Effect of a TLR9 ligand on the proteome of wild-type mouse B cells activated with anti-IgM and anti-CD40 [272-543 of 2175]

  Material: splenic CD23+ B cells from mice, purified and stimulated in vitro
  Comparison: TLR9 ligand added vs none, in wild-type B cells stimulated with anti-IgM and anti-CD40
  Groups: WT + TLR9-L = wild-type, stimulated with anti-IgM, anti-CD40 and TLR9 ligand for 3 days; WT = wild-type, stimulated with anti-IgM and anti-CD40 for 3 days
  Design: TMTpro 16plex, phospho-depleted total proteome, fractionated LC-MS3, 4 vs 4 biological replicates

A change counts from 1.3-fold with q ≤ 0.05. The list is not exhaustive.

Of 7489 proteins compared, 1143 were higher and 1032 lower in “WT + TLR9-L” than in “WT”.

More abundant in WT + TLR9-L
Neurogenic locus notch homolog protein 1 (Notch1) [Q01705]: 2.5x, 4/4 agree, q=9e-10; Fibulin-1 (Fbln1) [B2CQD6]: 2.4x, 4/4 agree, q=2e-05; Methylglutaconyl-CoA hydratase, mitochondrial (Auh) [A0A0R4J023]: 2.4x, 4/4 agree, q=2e-08; Platelet endothelial aggregation receptor 1 (Pear1) [Q8VIK5]: 2.4x, 4/4 agree, q=1e-07; Twisted gastrulation protein homolog 1 (Twsg1) [Q9EP52]: 2.4x, 4/4 agree, q=2e-07; Ig kappa chain V-II region 26-10 (P01631): 2.4x, 4/4 agree, q=6e-07; SLP adapter and CSK-interacting membrane protein (Scimp) [Q3UU41]: 2.4x, 4/4 agree, q=4e-07; C-type lectin domain family 12 member A (Clec12a) [Q504P2]: 2.4x, 4/4 agree, q=2e-05; Band 4.1-like protein 5 (Epb41l5) [Q8BGS1]: 2.4x, 4/4 agree, q=9e-09; Ig kappa chain V-III region MOPC 63 (P01661): 2.4x, 4/4 agree, q=2e-06; Isocitrate dehydrogenase [NADP], mitochondrial (Idh2) [P54071]: 2.4x, 4/4 agree, q=6e-09; Inactive tyrosine-protein kinase PRAG1 (Prag1) [Q571I4]: 2.4x, 4/4 agree, q=6e-09; Formyltetrahydrofolate dehydrogenase (Aldh1l2) [D3Z6B9]: 2.4x, 4/4 agree, q=8e-06; Membrane-associated phosphatidylinositol transfer protein 1 (Pitpnm1) [O35954]: 2.4x, 4/4 agree, q=5e-09.
Endonuclease 8-like 1 (Neil1) [Q8K4Q6]: 2.4x, 4/4 agree, q=1e-08; Uncharacterized protein (1700017B05Rik) [B9EKK8]: 2.4x, 4/4 agree, q=2e-09; Spermatogenesis-associated protein 13 (Spata13) [E9Q3I3]: 2.4x, 4/4 agree, q=4e-08; Next to BRCA1 gene 1 protein (Nbr1) [K3W4P1]: 2.4x, 4/4 agree, q=6e-08; RAS guanyl-releasing protein 2 (Rasgrp2) [Q9QUG9]: 2.3x, 4/4 agree, q=3e-07; Serine/threonine-protein kinase pim-2 (Pim2) [Q62070]: 2.3x, 4/4 agree, q=0.0001; Multiple inositol polyphosphate phosphatase 1 (Minpp1) [Q9Z2L6]: 2.3x, 4/4 agree, q=4e-09; HIG1 domain family member 1A, mitochondrial (Higd1a) [A0A1L1ST61]: 2.3x, 4/4 agree, q=1e-05; Cytoplasmic phosphatidylinositol transfer protein 1 (Pitpnc1) [Q8K4R4]: 2.3x, 4/4 agree, q=3e-08; Choline/ethanolamine transporter FLVCR1 (Flvcr1) [B2RXV4]: 2.3x, 4/4 agree, q=1e-07; NHL repeat-containing protein 3 (Nhlrc3) [Q8CCH2]: 2.3x, 4/4 agree, q=3e-07; Variable domain of Fab 54-5C10-A heavy chain (Na) [B5DC71]: 2.3x, 4/4 agree, q=1e-06; Catenin delta-1 (Ctnnd1) [D3Z2H7]: 2.3x, 4/4 agree, q=1e-08; Destrin (Dstn) [Q9R0P5]: 2.3x, 4/4 agree, q=3e-08.
Paralemmin A kinase anchor protein (Pakap) [A2API8]: 2.3x, 4/4 agree, q=2e-06; Adenosine deaminase (Ada) [P03958]: 2.3x, 4/4 agree, q=6e-08; T-cell-specific guanine nucleotide triphosphate-binding protein 2 (Tgtp2) [Q3T9E4]: 2.3x, 4/4 agree, q=3e-07; Bone marrow stromal antigen 2 (Bst2) [Q8R2Q8]: 2.3x, 4/4 agree, q=6e-07; Ubiquitin carboxyl-terminal hydrolase 45 (Usp45) [Q8K387]: 2.3x, 4/4 agree, q=1e-08; SGNH_hydro domain-containing protein (Pafah1b3) [Q3TJC2]: 2.3x, 4/4 agree, q=7e-08; Neutral amino acid transporter ASCT1 (Slc1a4) [Q9ESU8]: 2.3x, 4/4 agree, q=1e-06; Protein MGARP (Mgarp) [D3Z134]: 2.3x, 4/4 agree, q=0.0001; GTPase IMAP family member 3 (Gimap3) [Q99MI6]: 2.3x, 4/4 agree, q=1e-06; Cyclic AMP-dependent transcription factor ATF-6 alpha (Atf6) [F6VAN0]: 2.3x, 4/4 agree, q=5e-08; Cytochrome P450 4F3 (Cyp4f3) [Q99N16]: 2.3x, 4/4 agree, q=8e-07; Protein DPCD (Dpcd) [Q8BPA8]: 2.2x, 4/4 agree, q=2e-08; Solute carrier organic anion transporter family member 4A1 (Slco4a1) [Q8K078]: 2.2x, 4/4 agree, q=1e-06; Hexokinase HKDC1 (Hkdc1) [Q91W97]: 2.2x, 4/4 agree, q=7e-07.
Perilipin (Plin2) [Q9CY19]: 2.2x, 4/4 agree, q=1e-06; Eukaryotic translation initiation factor 4E type 3 (Eif4e3) [Q9DBB5]: 2.2x, 4/4 agree, q=5e-06; Gamma-interferon-inducible lysosomal thiol reductase (Ifi30) [Q9ESY9]: 2.2x, 4/4 agree, q=5e-07; Basigin (Bsg) [K3W4Q8]: 2.2x, 4/4 agree, q=3e-06; DNA ligase (Lig4) [Q8BTF5]: 2.2x, 4/4 agree, q=9e-07; Guanine nucleotide exchange factor subunit RIC1 (Ric1) [Q69ZJ7]: 2.2x, 4/4 agree, q=2e-09; Bifunctional methylenetetrahydrofolate dehydrogenase/cyclohydrolase, mitochondrial (Mthfd2) [P18155]: 2.2x, 4/4 agree, q=3e-07; Very-long-chain (3R)-3-hydroxyacyl-CoA dehydratase 3 (Hacd3) [Q8K2C9]: 2.2x, 4/4 agree, q=1e-08; Hexokinase-2 (Hk2) [O08528]: 2.2x, 4/4 agree, q=2e-08; Insulin-like growth factor 2 receptor (Igf2r) [B7ZWC4]: 2.2x, 4/4 agree, q=1e-08; Methylsterol monooxygenase 1 (Msmo1) [Q9CRA4]: 2.2x, 4/4 agree, q=1e-06; Cyclic GMP-AMP phosphodiesterase SMPDL3A (Smpdl3a) [P70158]: 2.2x, 4/4 agree, q=1e-06; Complement C3 (C3) [P01027]: 2.2x, 4/4 agree, q=2e-06; Phosphatidylinositol 4-kinase type 2-beta (Pi4k2b) [Q8CBQ5]: 2.2x, 4/4 agree, q=3e-05.
Annexin (Anxa2) [Q9CZI7]: 2.2x, 4/4 agree, q=4e-07; Shootin-1 (Shtn1) [Q8K2Q9]: 2.1x, 4/4 agree, q=0.0001; Phospholipid-transporting ATPase ABCA3 (Abca3) [Q8R420]: 2.1x, 4/4 agree, q=8e-08; IgM heavy chain VDJ region (X5J4Q6): 2.1x, 4/4 agree, q=7e-06; IgM heavy chain VDJ region (X5J4C6): 2.1x, 4/4 agree, q=3e-06; Autophagy-related protein 9 (Atg9a) [A0A087WP33]: 2.1x, 4/4 agree, q=3e-07; Proline dehydrogenase 1, mitochondrial (Prodh) [Q9WU79]: 2.1x, 4/4 agree, q=3e-07; Hydroxyacylglutathione hydrolase-like protein (Haghl) [Q9DB32]: 2.1x, 4/4 agree, q=3e-07; Muscleblind-like protein 2 (Mbnl2) [Q8C181]: 2.1x, 4/4 agree, q=0.0002; Chromatin remodeling regulator CECR2 (Cecr2) [E9Q2Z1]: 2.1x, 4/4 agree, q=2e-06; Medium-chain specific acyl-CoA dehydrogenase, mitochondrial (Acadm) [P45952]: 2.1x, 4/4 agree, q=3e-09; Legumain (Lgmn) [O89017]: 2.1x, 4/4 agree, q=8e-07; Thioredoxin-interacting protein (Txnip) [Q8BG60]: 2.1x, 4/4 agree, q=3e-06; Peroxisomal acyl-coenzyme A oxidase 1 (Acox1) [Q9R0H0]: 2.1x, 4/4 agree, q=1e-07.
ADP-ribosylation factor-like protein 5C (Arl5c) [Q6P068]: 2.1x, 4/4 agree, q=5e-08; MKIAA0429 protein (Mtss1) [Q6ZQB7]: 2.1x, 4/4 agree, q=3e-09; Glycosyltransferase-like domain-containing protein 1 (Gtdc1) [G8JL42]: 2.1x, 4/4 agree, q=8e-07; Lysine-specific demethylase 4C (Kdm4c) [Q8VCD7]: 2.1x, 4/4 agree, q=8e-09; G/T mismatch-specific thymine DNA glycosylase (Tdg) [P56581]: 2.1x, 4/4 agree, q=5e-08; Exo-alpha-sialidase (Neu1) [Q3UL64]: 2.1x, 4/4 agree, q=5e-07; Myosin light chain 6B (Myl6b) [Q8CI43]: 2.1x, 4/4 agree, q=2e-05; Uncharacterized protein (Trak2) [Q8BZ57]: 2.1x, 4/4 agree, q=3e-05; Mixed lineage kinase domain-like protein (Mlkl) [Q9D2Y4]: 2.1x, 4/4 agree, q=2e-06; Dual specificity protein phosphatase (Dusp3) [B1AQF4]: 2.1x, 4/4 agree, q=6e-07; Tensin-3 (Tns3) [Q5SSZ5]: 2.1x, 4/4 agree, q=3e-06; 3'-phosphoadenosine-5'-phosphosulfate synthase (Papss2) [A0A494B923]: 2.1x, 4/4 agree, q=2e-06; Myelin expression factor 2 (Myef2) [Q8C854]: 2.1x, 4/4 agree, q=3e-09; Major facilitator superfamily domain-containing protein 6 (Mfsd6) [D3Z183]: 2.1x, 4/4 agree, q=3e-06.
MPN domain-containing protein (Stambp) [Q3TGB1]: 2.1x, 4/4 agree, q=3e-08; ATP-dependent 6-phosphofructokinase, liver type (Pfkl) [P12382]: 2.1x, 4/4 agree, q=9e-08; Tyrosine-protein phosphatase non-receptor type 12 (Ptpn12) [P35831]: 2x, 4/4 agree, q=1e-08; A-kinase anchor protein 12 (Akap12) [A0A668KLV9]: 2x, 4/4 agree, q=3e-06; Bcl-2-modifying factor (Bmf) [Q91ZE9]: 2x, 4/4 agree, q=4e-05; Vacuolar protein sorting-associated protein 54 (Vps54) [Q5SRW8]: 2x, 4/4 agree, q=1e-07; Potassium voltage-gated channel subfamily A member 3 (Kcna3) [P16390]: 2x, 4/4 agree, q=8e-06; Ubiquitin carboxyl-terminal hydrolase 3 (Usp3) [Q91W36]: 2x, 4/4 agree, q=3e-07; Cyclin N-terminal domain-containing protein (Ccnd3) [Q3TSW4]: 2x, 4/4 agree, q=4e-07; PX domain-containing protein (Snx10) [Q3U6V6]: 2x, 4/4 agree, q=7e-06; Prostaglandin reductase 1 (Ptgr1) [Q91YR9]: 2x, 4/4 agree, q=2e-07; Galactokinase 1 (Galk1) [Q80UL3]: 2x, 4/4 agree, q=2e-08; Glutathione S-transferase Mu 5 (Gstm5) [P48774]: 2x, 4/4 agree, q=6e-06; Ero1l protein (Ero1a) [Q4FK57]: 2x, 4/4 agree, q=2e-07.
Uncharacterized protein (B4galt1) [Q3U478]: 2x, 4/4 agree, q=1e-07; FYVE, RhoGEF and PH domain-containing protein 6 (Fgd6) [Q69ZL1]: 2x, 4/4 agree, q=1e-07; Anoctamin (Ano6) [A0A2I3BPX3]: 2x, 4/4 agree, q=7e-08; Vacuole membrane protein 1 (Vmp1) [Q99KU0]: 2x, 4/4 agree, q=5e-06; Ig kappa chain V-III region PC 3741/TEPC 111 (P01660): 2x, 4/4 agree, q=2e-06; Ig kappa chain V-III region ABPC 22/PC 9245 (P01662): 2x, 4/4 agree, q=2e-07; Galectin-9 (Lgals9) [G3X9T7]: 2x, 4/4 agree, q=6e-09; Clathrin light chain (Cltb) [Q3TWZ9]: 2x, 4/4 agree, q=3e-06; Integrin alpha-V (Itgav) [P43406]: 2x, 4/4 agree, q=3e-07; Glucose 1,6-bisphosphate synthase (Pgm2l1) [Q8CAA7]: 2x, 4/4 agree, q=3e-07; TNF receptor-associated factor 4 (Traf4) [Q61382]: 2x, 4/4 agree, q=7e-08; RAB6A-GEF complex partner protein 2 (Rgp1) [Q3TDM6]: 2x, 4/4 agree, q=2e-06; Pgm2 protein (Pgm1) [Q66JR7]: 2x, 4/4 agree, q=6e-08; 3-keto-steroid reductase/17-beta-hydroxysteroid dehydrogenase 7 (Hsd17b7) [O88736]: 2x, 4/4 agree, q=2e-06.
Asparagine--tRNA ligase, cytoplasmic (Nars1) [Q8BP47]: 2x, 4/4 agree, q=5e-09; Cd80 protein (Cd80) [Q3U4B5]: 2x, 4/4 agree, q=0.001; Solute carrier family 2, facilitated glucose transporter member 1 (Slc2a1) [P17809]: 2x, 4/4 agree, q=4e-06; HBS1-like protein (Hbs1l) [Q3TGM7]: 2x, 4/4 agree, q=3e-08; Endoribonuclease LACTB2 (Lactb2) [Q99KR3]: 2x, 4/4 agree, q=1e-07; Golgi-associated plant pathogenesis-related protein 1 (Glipr2) [Q9CYL5]: 2x, 4/4 agree, q=4e-07; Complement decay-accelerating factor, GPI-anchored (Cd55) [Q61475]: 2x, 4/4 agree, q=8e-06; Chloride channel protein (Clcn3) [E9Q2I1]: 2x, 4/4 agree, q=6e-07; Fructose-bisphosphate aldolase (Aldoa) [A6ZI44]: 2x, 4/4 agree, q=3e-08; Transforming growth factor-beta-induced protein ig-h3 (Tgfbi) [Q3UXJ2]: 2x, 4/4 agree, q=6e-06; Alpha-tocopherol transfer protein-like (Ttpal) [Q9D3D0]: 2x, 4/4 agree, q=1e-07; Prolyl 4-hydroxylase subunit alpha-1 (P4ha1) [Q60715]: 2x, 4/4 agree, q=2e-05; Protein ABHD18 (Abhd18) [Q8C1A9]: 2x, 4/4 agree, q=1e-06; IgM heavy chain VDJ region (X5J4F7): 2x, 4/4 agree, q=1e-06.
UDP-GlcNAc:betaGal beta-1,3-N-acetylglucosaminyltransferase 8 (B3gnt8) [Q8R3I9]: 2x, 4/4 agree, q=0.0001; Monocarboxylate transporter 1 (Slc16a1) [Q8C2E6]: 2x, 4/4 agree, q=6e-07; AA_permease_C domain-containing protein (Slc7a1) [Q3UTL4]: 2x, 4/4 agree, q=1e-08; Uncharacterized protein (Gvin-ps7) [Q8C9P2]: 2x, 4/4 agree, q=9e-06; ScFv 6H8 protein (scFv) [Q7TQM2]: 1.9x, 4/4 agree, q=1e-05; Integral membrane protein 2C (Itm2c) [Q91VK4]: 1.9x, 4/4 agree, q=4e-07; E3 ubiquitin-protein ligase NEDD4 (Nedd4) [P46935]: 1.9x, 4/4 agree, q=8e-06; Interferon-induced very large GTPase 1 (Gvin3) [Q3TBC0]: 1.9x, 4/4 agree, q=2e-07; Solute carrier family 37 (glucose-6-phosphate transporter), member 4 (Slc37a4) [A0A1L1SUI3]: 1.9x, 4/4 agree, q=6e-05; Glutathione reductase, mitochondrial (Gsr) [P47791]: 1.9x, 4/4 agree, q=4e-06.

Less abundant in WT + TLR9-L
LIM and SH3 domain protein 1 (Lasp1) [Q543N3]: 2.2x, 4/4 agree, q=2e-09; Solute carrier family 15 member 3 (Slc15a3) [Q8BPX9]: 2.1x, 4/4 agree, q=8e-06; Small kinetochore-associated protein (Knstrn) [A3KGG8]: 2.1x, 4/4 agree, q=2e-05; Vat1 protein (Vat1) [Q5RKP0]: 2.1x, 4/4 agree, q=1e-05; Envelope protein (D17H6S56E-5) [P97406]: 2.1x, 4/4 agree, q=4e-05; Uncharacterized protein (Zyx) [Q8CBM0]: 2.1x, 4/4 agree, q=8e-09; Antigen-presenting glycoprotein CD1d1 (Cd1d1) [P11609]: 2.1x, 4/4 agree, q=1e-05; RNA-binding protein 3 (Rbm3) [Q8BG13]: 2.1x, 4/4 agree, q=0.002; SKA complex subunit 3 (Ska3) [Q8C263]: 2.1x, 4/4 agree, q=3e-05; B-cell CLL/lymphoma 7 protein family member C (Bcl7c) [O08664]: 2.1x, 4/4 agree, q=3e-07; Hsp70-binding protein 1 (Hspbp1) [Q99P31]: 2.1x, 4/4 agree, q=4e-07; Kynureninase (Kynu) [Q9CXF0]: 2.1x, 4/4 agree, q=2e-08; mRNA decay activator protein ZFP36L1 (Zfp36l1) [P23950]: 2.1x, 4/4 agree, q=2e-08; Mitochondrial nucleoid-associated protein 1 (Mtnap1) [Q6PIX9]: 2.1x, 4/4 agree, q=1e-06; Sulfotransferase (Chst3) [G5E8X5]: 2.1x, 4/4 agree, q=8e-08; L-gulonate 3-dehydrogenase (Cryl1) [A7VMV2]: 2.1x, 4/4 agree, q=1e-07; Deoxyribonuclease II (Dnase2a) [D3Z512]: 2.1x, 4/4 agree, q=7e-06; Exostoses (Multiple)-like 3 (Extl3) [Q6P1H4]: 2.1x, 4/4 agree, q=4e-07; Nuclear factor NF-kappa-B p100 subunit (Nfkb2) [Q9WTK5]: 2.1x, 4/4 agree, q=1e-09; Brain-specific angiogenesis inhibitor 1-associated protein 2 (Baiap2) [B1AZ46]: 2.1x, 4/4 agree, q=5e-08; CREB-regulated transcription coactivator 1 (Crtc1) [Q68ED7]: 2x, 4/4 agree, q=8e-07; Sialic acid-binding Ig-like lectin 10 (Siglec10) [Q80ZE3]: 2x, 4/4 agree, q=7e-06; Filamin A-interacting protein 1-like (Filip1l) [E0CYH7]: 2x, 4/4 agree, q=8e-09; Polyhomeotic-like protein 1 (Phc1) [Q64028]: 2x, 4/4 agree, q=2e-06; Metalloendopeptidase OMA1, mitochondrial (Oma1) [Q9D8H7]: 2x, 4/4 agree, q=4e-07; Proteolipid protein 2 (Plp2) [Q0VEW4]: 2x, 4/4 agree, q=0.0004; ABRA C-terminal-like protein (Abracl) [A0A1W2P7X0]: 2x, 4/4 agree, q=1e-06.
5'-3' exonuclease PLD4 (Pld4) [Q8BG07]: 2x, 4/4 agree, q=3e-07; Phosphatidylinositol 4-phosphate 5-kinase type-1 gamma (Pip5k1c) [O70161]: 2x, 4/4 agree, q=4e-08; SH3 domain-containing kinase-binding protein 1 (Sh3kbp1) [Q8R550]: 2x, 4/4 agree, q=4e-09; IQ motif-containing GTPase-activating protein 3 (Iqgap3) [F8VQ29]: 2x, 4/4 agree, q=2e-06; Kinesin-like protein KIF20A (Kif20a) [P97329]: 2x, 4/4 agree, q=1e-06; Ras-related protein Rab-30 (Rab30) [Q923S9]: 2x, 4/4 agree, q=4e-06; Programmed cell death protein 4 (Pdcd4) [Q61823]: 2x, 4/4 agree, q=3e-08; Uncharacterized protein (Oxa1l) [Q3TC56]: 2x, 4/4 agree, q=4e-07; Ly9 protein (Ly9) [Q6NZB6]: 2x, 4/4 agree, q=2e-07; Wee1-like protein kinase (Wee1) [P47810]: 2x, 4/4 agree, q=2e-07; Phosphatidylinositol-3,5-bisphosphate 3-phosphatase MTMR14 (Mtmr14) [Q8VEL2]: 2x, 4/4 agree, q=8e-09; Coronin (Coro2a) [Q3U4G8]: 2x, 4/4 agree, q=7e-07; Rho GTPase-activating protein 24 (Arhgap24) [G3X9N1]: 2x, 4/4 agree, q=4e-08; Transmembrane protein 229B (TMEM229B) [Q8BFQ2]: 2x, 4/4 agree, q=4e-05; Tyrosine-protein kinase JAK2 (Jak2) [Q62120]: 2x, 4/4 agree, q=2e-07; Caspase recruitment domain-containing protein 11 (Card11) [Q8CIS0]: 1.9x, 4/4 agree, q=3e-09; 6-pyruvoyl tetrahydrobiopterin synthase (Pts) [Q9R1Z7]: 1.9x, 4/4 agree, q=2e-06; Adenine nucleotide translocase lysine N-methyltransferase (Antkmt) [Q501J2]: 1.9x, 4/4 agree, q=5e-06; F-box only protein 5 (Fbxo5) [Q7TSG3]: 1.9x, 4/4 agree, q=7e-07; STE20/SPS1-related proline-alanine-rich protein kinase (Stk39) [Q9Z1W9]: 1.9x, 4/4 agree, q=8e-06; Filamin-A (Flna) [Q8BTM8]: 1.9x, 4/4 agree, q=1e-08; Uncharacterized protein (Zhx2) [Q3TZR8]: 1.9x, 4/4 agree, q=3e-07; Reticulophagy regulator 1 (Retreg1) [Q8VE91]: 1.9x, 4/4 agree, q=2e-06; Xndc1-transient receptor potential cation channel, subfamily C, member 2 readthrough (Xndc1) [E9PVR2]: 1.9x, 4/4 agree, q=9e-06; Nuclear factor NF-kappa-B p105 subunit (Nfkb1) [P25799]: 1.9x, 4/4 agree, q=2e-09; RILP-like protein 2 (Rilpl2) [Q99LE1]: 1.9x, 4/4 agree, q=3e-06; Lysosomal membrane ascorbate-dependent ferrireductase CYB561A3 (Cyb561a3) [Q6P1H1]: 1.9x, 4/4 agree, q=3e-06.
Rho GTPase-activating protein 4 (Arhgap4) [B1AUY3]: 1.9x, 4/4 agree, q=3e-08; TIR domain-containing adapter molecule 2 (Ticam2) [Q8BJQ4]: 1.9x, 4/4 agree, q=4e-07; Centrosomal protein of 57 kDa (Cep57) [Q8CEE0]: 1.9x, 4/4 agree, q=7e-07; Neurotrophin receptor-interacting factor 1 (Nrif1) [Q923B3]: 1.9x, 4/4 agree, q=3e-05; Tapasin-related protein (Tapbpl) [Q8VD31]: 1.9x, 4/4 agree, q=2e-06; Diacylglycerol kinase eta (Dgkh) [D3YXJ0]: 1.9x, 4/4 agree, q=2e-06; Histone chaperone ASF1B (Asf1b) [Q9DAP7]: 1.9x, 4/4 agree, q=6e-07; Golgi-resident adenosine 3',5'-bisphosphate 3'-phosphatase (Bpnt2) [Q80V26]: 1.9x, 4/4 agree, q=1e-06; CUE domain-containing protein 2 (Cuedc2) [Q9CXX9]: 1.9x, 4/4 agree, q=2e-07; Protein shisa-8 (Shisa8) [J3QNX5]: 1.9x, 4/4 agree, q=7e-06; Uncharacterized protein (Mef2c) [Q3V1B5]: 1.9x, 4/4 agree, q=1e-07; Protein phosphatase PTC7 homolog (Pptc7) [Q6NVE9]: 1.9x, 4/4 agree, q=7e-07; Probable E3 ubiquitin-protein ligase HERC4 (Herc4) [Q6PAV2]: 1.9x, 4/4 agree, q=2e-09; CD180 antigen (Cd180) [Q62192]: 1.9x, 4/4 agree, q=2e-07; N-acetyl-D-glucosamine kinase (Nagk) [Q9QZ08]: 1.9x, 4/4 agree, q=4e-08; Stathmin (Stmn1) [Q91XT3]: 1.9x, 4/4 agree, q=0.0002; Emerin (Emd) [O08579]: 1.9x, 4/4 agree, q=2e-07; Cytochrome b5 (Cyb5a) [G5E850]: 1.9x, 4/4 agree, q=0.0001; Actin-depolymerizing factor (Gsn) [Q3U9Q8]: 1.9x, 4/4 agree, q=3e-08; Forkhead box protein P4 (Foxp4) [A0A0R4J1I5]: 1.9x, 4/4 agree, q=3e-08; DnaJ homolog subfamily B member 9 (Dnajb9) [Q9QYI6]: 1.9x, 4/4 agree, q=8e-05; Cbp/p300-interacting transactivator 2 (Cited2) [O35740]: 1.9x, 4/4 agree, q=0.0004; Anti-lipoteichoic acid heavy chain variable region (Q2VR03): 1.9x, 4/4 agree, q=9e-05; Fc receptor-like protein 1 (Fcrl1) [E9Q958]: 1.9x, 4/4 agree, q=4e-06; Acylcarnitine hydrolase (Ces2c) [Q91WG0]: 1.9x, 4/4 agree, q=0.003; Ubiquitin-conjugating enzyme E2 C (Ube2c) [Q9D1C1]: 1.9x, 4/4 agree, q=5e-06; Junctional adhesion molecule-like (Jaml) [Q80UL9]: 1.9x, 4/4 agree, q=0.0004.
Uncharacterized protein (Mtch1) [Q8CEY5]: 1.9x, 4/4 agree, q=1e-07; Ppm2c protein (Pdp1) [Q05BF9]: 1.9x, 4/4 agree, q=2e-06; Uncharacterized protein (Trim14) [Q3V0E0]: 1.8x, 4/4 agree, q=7e-08; Beta-1,3-glucosyltransferase (B3glct) [Q8BHT6]: 1.8x, 4/4 agree, q=1e-06; Phosphatidylinositol 4,5-bisphosphate 3-kinase catalytic subunit gamma isoform (Pik3cg) [Q9JHG7]: 1.8x, 4/4 agree, q=1e-07; Protein kinase C (Prkca) [Q4VA93]: 1.8x, 4/4 agree, q=3e-08; SRSF protein kinase 3 (Srpk3) [Q9Z0G2]: 1.8x, 4/4 agree, q=2e-05; Protein TESPA1 (Tespa1) [Q3U132]: 1.8x, 4/4 agree, q=6e-06; Nqo1 protein (Nqo1) [Q99KL8]: 1.8x, 4/4 agree, q=0.0009; Ligand-dependent nuclear receptor-interacting factor 1 (Lrif1) [Q8CDD9]: 1.8x, 4/4 agree, q=0.006; Golgi integral membrane protein 4 (Golim4) [D3YVW2]: 1.8x, 4/4 agree, q=7e-08; Protein mono-ADP-ribosyltransferase PARP3 (Parp3) [Q3ULW8]: 1.8x, 4/4 agree, q=3e-08; Caspase-4 (Casp4) [P70343]: 1.8x, 4/4 agree, q=1e-07; C->U-editing enzyme APOBEC-2 (Apobec2) [Q9WV35]: 1.8x, 4/4 agree, q=0.003; Tubulin beta-2A chain (Tubb2a) [Q7TMM9]: 1.8x, 4/4 agree, q=3e-05; ETS domain-containing protein Elk-3 (Elk3) [P41971]: 1.8x, 4/4 agree, q=4e-06; Methylthioribulose-1-phosphate dehydratase (Apip) [Q9WVQ5]: 1.8x, 4/4 agree, q=1e-07; Uncharacterized protein (Krcc1) [Q8BWL9]: 1.8x, 4/4 agree, q=2e-06; Histone deacetylase complex subunit SAP30L (Sap30l) [Q5SQF8]: 1.8x, 4/4 agree, q=3e-07; Glycerophosphocholine phosphodiesterase GPCPD1 (Gpcpd1) [Q8C0L9]: 1.8x, 4/4 agree, q=5e-08; Pyruvate dehydrogenase phosphatase regulatory subunit, mitochondrial (Pdpr) [Q7TSQ8]: 1.8x, 4/4 agree, q=5e-07; LIM domain-containing protein 2 (Limd2) [Q8BGB5]: 1.8x, 4/4 agree, q=0.0008; RIKEN cDNA 1110065P20 gene (1110065P20Rik) [V9GXF1]: 1.8x, 4/4 agree, q=0.0002; Lymphocyte antigen 86 (Ly86) [O88188]: 1.8x, 4/4 agree, q=2e-06; Complement receptor type 2 (Cr2) [A0A1B0GS59]: 1.8x, 4/4 agree, q=0.0007; P2X purinoceptor (P2rx4) [D3Z5U5]: 1.8x, 4/4 agree, q=2e-07; Chondroitin sulfate synthase 2 (Chpf) [Q6IQX7]: 1.8x, 4/4 agree, q=0.0001.
Cysteine-rich secretory protein 3 (Crisp3) [Q03402]: 1.8x, 4/4 agree, q=2e-05; Phosphofurin acidic cluster sorting protein 2 (Pacs2) [A0A1Y7VLZ7]: 1.8x, 4/4 agree, q=1e-05; Zinc finger protein 593 (Znf593) [Q9DB42]: 1.8x, 4/4 agree, q=8e-07; Pleckstrin homology domain-containing family A member 1 (Plekha1) [D3YU01]: 1.8x, 4/4 agree, q=8e-06; DCC-interacting protein 13-alpha (Appl1) [Q8K3H0]: 1.8x, 4/4 agree, q=2e-08; Transmembrane 9 superfamily member (Tm9sf1) [D3YWH4]: 1.8x, 4/4 agree, q=0.0001; Equilibrative nucleoside transporter 3 (Slc29a3) [Q99P65]: 1.8x, 4/4 agree, q=3e-06; Sorting nexin-11 (Snx11) [Q91WL6]: 1.8x, 4/4 agree, q=6e-09; Chromobox protein homolog 6 (Cbx6) [Q3UK98]: 1.8x, 4/4 agree, q=5e-05; Polycomb complex protein BMI-1 (Bmi1) [Q2LC58]: 1.8x, 4/4 agree, q=3e-07; Ectonucleoside triphosphate diphosphohydrolase 6 (Entpd6) [Q3U0P5]: 1.8x, 4/4 agree, q=0.002; Sideroflexin-3 (Sfxn3) [Q91V61]: 1.8x, 4/4 agree, q=2e-06; Calcium/calmodulin-dependent protein kinase type II subunit alpha (Camk2a) [P11798]: 1.8x, 4/4 agree, q=8e-05; NF-kappa-B inhibitor epsilon (Nfkbie) [O54910]: 1.8x, 4/4 agree, q=1e-07; Fc receptor-like A (Fcrla) [Q920A9]: 1.8x, 4/4 agree, q=3e-06; Lymphocyte-specific protein 1 (Lsp1) [P19973]: 1.8x, 4/4 agree, q=5e-07; Denticleless protein homolog (Dtl) [Q3TLR7]: 1.8x, 4/4 agree, q=0.0002; PHD finger protein 11B (Phf11b) [B4XVQ1]: 1.8x, 4/4 agree, q=2e-05; SURF1-like protein (Surf1) [A0A0A6YVR9]: 1.8x, 4/4 agree, q=2e-05; Pstpip2 protein (Pstpip2) [Q4FJU4]: 1.7x, 4/4 agree, q=8e-05; Polyhomeotic-like protein 2 (Phc2) [Q9QWH1]: 1.7x, 4/4 agree, q=1e-07; Metal transporter CNNM3 (Cnnm3) [Q32NY4]: 1.7x, 4/4 agree, q=1e-06; Zinc finger protein 362 (Zfp362) [B1ASA5]: 1.7x, 4/4 agree, q=5e-08; DENN domain-containing protein 4B (Dennd4b) [Q3U1Y4]: 1.7x, 4/4 agree, q=2e-08; Claspin (Clspn) [Q80YR7]: 1.7x, 4/4 agree, q=5e-07; Isochorismatase domain-containing protein 2B (Isoc2b) [Q9DCC7]: 1.7x, 4/4 agree, q=5e-06; C2H2-type domain-containing protein (Q8BTD0): 1.7x, 4/4 agree, q=4e-05.
SH2 domain-containing protein 3C (Sh2d3c) [Q9QZS8]: 1.7x, 4/4 agree, q=1e-08.